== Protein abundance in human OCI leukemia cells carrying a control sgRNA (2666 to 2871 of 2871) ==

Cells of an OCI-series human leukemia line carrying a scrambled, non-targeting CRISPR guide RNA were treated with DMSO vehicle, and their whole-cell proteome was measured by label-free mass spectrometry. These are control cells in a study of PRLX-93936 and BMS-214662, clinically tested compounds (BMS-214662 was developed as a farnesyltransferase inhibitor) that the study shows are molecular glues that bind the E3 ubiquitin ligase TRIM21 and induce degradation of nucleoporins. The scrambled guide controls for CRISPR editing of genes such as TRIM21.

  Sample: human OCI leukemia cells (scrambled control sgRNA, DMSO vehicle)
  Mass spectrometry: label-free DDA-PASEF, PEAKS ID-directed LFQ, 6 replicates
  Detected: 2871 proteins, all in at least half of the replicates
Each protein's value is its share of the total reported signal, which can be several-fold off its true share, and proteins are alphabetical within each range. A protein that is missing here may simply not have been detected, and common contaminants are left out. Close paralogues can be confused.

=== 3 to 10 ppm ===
  AFTPH, Aftiphilin
  ALDH5A1, Succinate-semialdehyde dehydrogenase, mitochondrial
  AURKA, Aurora kinase A
  BCL10, B-cell lymphoma/leukemia 10
  BST2, Bone marrow stromal antigen 2
  CALCOCO2, Calcium-binding and coiled-coil domain-containing protein 2
  CARS2, Probable cysteine--tRNA ligase, mitochondrial
  CERT1, Ceramide transfer protein
  CHEK1, Serine/threonine-protein kinase Chk1
  CPNE2, Copine-2
  DBI, Acyl-CoA-binding protein
  DHX8, ATP-dependent RNA helicase DHX8
  DNPEP, Aspartyl aminopeptidase
  DPP9, Dipeptidyl peptidase 9
  FSAF1, 40S small subunit processome assembly factor 1
  GINS1, DNA replication complex GINS protein PSF1
  GNL3L, Guanine nucleotide-binding protein-like 3-like protein
  GTF3C3, General transcription factor 3C polypeptide 3
  H2BC20P, Putative histone H2B type 2-C
  HEATR3, HEAT repeat-containing protein 3
  HIRA, Protein HIRA
  HMG20A, High mobility group protein 20A
  LAMP5, Lysosome-associated membrane glycoprotein 5
  LRRC42, Leucine-rich repeat-containing protein 42
  MED8, Mediator of RNA polymerase II transcription subunit 8
  MICU1, Calcium uptake protein 1, mitochondrial
  MORF4L1, Mortality factor 4-like protein 1
  MRPL28, Large ribosomal subunit protein bL28m
  MRPL39, Large ribosomal subunit protein mL39
  NDUFAB1, Acyl carrier protein, mitochondrial
  NFYA, Nuclear transcription factor Y subunit alpha
  NKAPD1, Uncharacterized protein NKAPD1
  NOL8, Nucleolar protein 8
  NT5C2, Cytosolic purine 5'-nucleotidase
  NUP85, Nuclear pore complex protein Nup85
  OGT, UDP-N-acetylglucosamine--peptide N-acetylglucosaminyltransferase 110 kDa subunit
  PAF1, RNA polymerase II-associated factor 1 homolog
  PDIA5, Protein disulfide-isomerase A5
  PGM3, Phosphoacetylglucosamine mutase
  POLR1B, DNA-directed RNA polymerase I subunit RPA2
  POLR1G, DNA-directed RNA polymerase I subunit RPA34
  PREPL, Prolyl endopeptidase-like
  PTGS1, Prostaglandin G/H synthase 1
  RBM19, Probable RNA-binding protein 19
  RSBN1L, Lysine-specific demethylase RSBN1L
  SASS6, Spindle assembly abnormal protein 6 homolog
  SMAP1, Stromal membrane-associated protein 1
  STIM1, Stromal interaction molecule 1
  TATDN1, Deoxyribonuclease TATDN1
  TBC1D2, TBC1 domain family member 2A
  THUMPD3, tRNA (guanine(6)-N(2))-methyltransferase THUMP3
  TPRKB, EKC/KEOPS complex subunit TPRKB
  UBP1, Upstream-binding protein 1
  UTP23, rRNA-processing protein UTP23 homolog
  VPS13C, Intermembrane lipid transfer protein VPS13C
  VPS18, Vacuolar protein sorting-associated protein 18 homolog
  WDCP, WD repeat and coiled-coil-containing protein
  WDR11, WD repeat-containing protein 11
  YKT6, Synaptobrevin homolog YKT6
  ZKSCAN1, Zinc finger protein with KRAB and SCAN domains 1
  ZNF668, Zinc finger protein 668

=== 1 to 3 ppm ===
  AK4, Adenylate kinase 4, mitochondrial
  AKAP1, A-kinase anchor protein 1, mitochondrial
  AKAP9, A-kinase anchor protein 9
  ALAS1, 5-aminolevulinate synthase, non-specific, mitochondrial
  ALG5, Dolichyl-phosphate beta-glucosyltransferase
  ANKHD1, Ankyrin repeat and KH domain-containing protein 1
  ARIH2, E3 ubiquitin-protein ligase ARIH2
  ARL14EP, ARL14 effector protein
  ASH2L, Set1/Ash2 histone methyltransferase complex subunit ASH2
  BAZ2A, Bromodomain adjacent to zinc finger domain protein 2A
  BCOR, BCL-6 corepressor
  BDH1, D-beta-hydroxybutyrate dehydrogenase, mitochondrial
  BIRC5, Baculoviral IAP repeat-containing protein 5
  BUD23, 18S rRNA (guanine-N(7))-methyltransferase
  C11orf98, Uncharacterized protein C11orf98
  C12orf57, Protein C10
  C2orf69, Mitochondrial protein C2orf69
  CASP1, Caspase-1
  CCDC93, Coiled-coil domain-containing protein 93
  CDCA8, Borealin
  CDK13, Cyclin-dependent kinase 13
  CDK5RAP2, CDK5 regulatory subunit-associated protein 2
  CEP250, Centrosome-associated protein CEP250
  CKAP2L, Cytoskeleton-associated protein 2-like
  CNOT10, CCR4-NOT transcription complex subunit 10
  COG2, Conserved oligomeric Golgi complex subunit 2
  CRACR2A, EF-hand calcium-binding domain-containing protein 4B
  CUL5, Cullin-5
  CUX1, Protein CASP
  DDA1, DET1- and DDB1-associated protein 1
  DDX55, ATP-dependent RNA helicase DDX55
  DNAJB12, DnaJ homolog subfamily B member 12
  DOCK11, Dedicator of cytokinesis protein 11
  DYNC1I1, Cytoplasmic dynein 1 intermediate chain 1
  EHD3, EH domain-containing protein 3
  ELOA, Elongin-A
  ELP2, Elongator complex protein 2
  EMB, Embigin
  EP400, E1A-binding protein p400
  EXOC1, Exocyst complex component 1
  FDPS, Farnesyl pyrophosphate synthase
  GADD45GIP1, Large ribosomal subunit protein mL64
  GMPR, GMP reductase 1
  GNAI3, Guanine nucleotide-binding protein G(i) subunit alpha-3
  GOLGA8M, Golgin subfamily A member 8M
  GPATCH1, G patch domain-containing protein 1
  GPD1L, Glycerol-3-phosphate dehydrogenase 1-like protein
  GRHPR, Glyoxylate reductase/hydroxypyruvate reductase
  GTF2H3, General transcription factor IIH subunit 3
  HACL1, 2-hydroxyacyl-CoA lyase 1
  HLTF, Helicase-like transcription factor
  INIP, SOSS complex subunit C
  INPP1, Inositol polyphosphate 1-phosphatase
  INTS9, Integrator complex subunit 9
  ITPK1, Inositol-tetrakisphosphate 1-kinase
  KANK1, KN motif and ankyrin repeat domain-containing protein 1
  KIAA1143, Uncharacterized protein KIAA1143
  KNL1, Outer kinetochore KNL1 complex subunit KNL1
  LHPP, Phospholysine phosphohistidine inorganic pyrophosphate phosphatase
  LTN1, E3 ubiquitin-protein ligase listerin
  MAPT, Microtubule-associated protein tau
  MCEMP1, Mast cell-expressed membrane protein 1
  MIS18BP1, Mis18-binding protein 1
  MLKL, Mixed lineage kinase domain-like protein
  MPI, Mannose-6-phosphate isomerase
  MPP7, MAGUK p55 subfamily member 7
  MRPS25, Small ribosomal subunit protein mS25
  MTF2, Metal-response element-binding transcription factor 2
  MYC, Myc proto-oncogene protein
  NABP1, SOSS complex subunit B2
  NCAPD3, Condensin-2 complex subunit D3
  NDUFV1, NADH dehydrogenase [ubiquinone] flavoprotein 1, mitochondrial
  NELFA, Negative elongation factor A
  NELFCD, Negative elongation factor C/D
  NF2, Merlin
  NRBF2, Nuclear receptor-binding factor 2
  NSUN5, 28S rRNA (cytosine-C(5))-methyltransferase
  NT5C3A, Cytosolic 5'-nucleotidase 3A
  OCIAD1, OCIA domain-containing protein 1
  OSBPL3, Oxysterol-binding protein-related protein 3
  PAK1IP1, p21-activated protein kinase-interacting protein 1
  PDLIM5, PDZ and LIM domain protein 5
  PEX19, Peroxisomal biogenesis factor 19
  PIGS, GPI-anchor transamidase component PIGS
  PLAA, Phospholipase A-2-activating protein
  PLIN2, Perilipin-2
  PNISR, Arginine/serine-rich protein PNISR
  POGK, Pogo transposable element with KRAB domain
  POGZ, Pogo transposable element with ZNF domain
  POLR3E, DNA-directed RNA polymerase III subunit RPC5
  PPIL3, Peptidyl-prolyl cis-trans isomerase-like 3
  PPIL4, Peptidyl-prolyl cis-trans isomerase-like 4
  PPP6R3, Serine/threonine-protein phosphatase 6 regulatory subunit 3
  PPWD1, Peptidylprolyl isomerase domain and WD repeat-containing protein 1
  PSMD5, 26S proteasome non-ATPase regulatory subunit 5
  PTGR3, Prostaglandin reductase 3
  RALA, Ras-related protein Ral-A
  RCOR3, REST corepressor 3
  RIOX2, Ribosomal oxygenase 2
  RLIG1, RNA ligase 1
  RPP38, Ribonuclease P protein subunit p38
  RREB1, Ras-responsive element-binding protein 1
  RSL24D1, Probable ribosome biogenesis protein RLP24
  SAMD9, Sterile alpha motif domain-containing protein 9
  SATB1, DNA-binding protein SATB1
  SCYL2, SCY1-like protein 2
  SEC23A, Protein transport protein Sec23A
  SEC63, Translocation protein SEC63 homolog
  SEPTIN10, Septin-10
  SHMT1, Serine hydroxymethyltransferase, cytosolic
  SKIC3, Superkiller complex protein 3
  SNTB1, Beta-1-syntrophin
  SPAG9, C-Jun-amino-terminal kinase-interacting protein 4
  SRFBP1, Serum response factor-binding protein 1
  SRPK2, SRSF protein kinase 2
  STAT5B, Signal transducer and activator of transcription 5B
  STUB1, E3 ubiquitin-protein ligase CHIP
  STX4, Syntaxin-4
  SUMF2, Inactive C-alpha-formylglycine-generating enzyme 2
  SUV39H1, Histone-lysine N-methyltransferase SUV39H1
  TMA16, Translation machinery-associated protein 16
  TMEM120A, Transmembrane protein 120A
  TMX4, Thioredoxin-related transmembrane protein 4
  TOR1AIP2, Torsin-1A-interacting protein 2
  TRIP12, E3 ubiquitin-protein ligase TRIP12
  USP3, Ubiquitin carboxyl-terminal hydrolase 3
  UTP20, Small subunit processome component 20 homolog
  VPS72, Vacuolar protein sorting-associated protein 72 homolog
  ZNF384, Zinc finger protein 384
  ZNF512, Zinc finger protein 512
  ZNF516, Zinc finger protein 516
  ZNF703, Zinc finger protein 703
  ZZEF1, Zinc finger ZZ-type and EF-hand domain-containing protein 1

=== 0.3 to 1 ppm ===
  ATF1, Cyclic AMP-dependent transcription factor ATF-1
  CHEK2, Serine/threonine-protein kinase Chk2
  CWF19L2, CWF19-like protein 2
  GPATCH8, G patch domain-containing protein 8
  HTT, Huntingtin
  KEAP1, Kelch-like ECH-associated protein 1
  LRBA, Lipopolysaccharide-responsive and beige-like anchor protein
  MAN2A1, Alpha-mannosidase 2
  PSAP, Prosaposin
  SPTLC1, Serine palmitoyltransferase 1
  STK38, Serine/threonine-protein kinase 38

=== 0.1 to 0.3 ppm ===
  TSFM, Elongation factor Ts, mitochondrial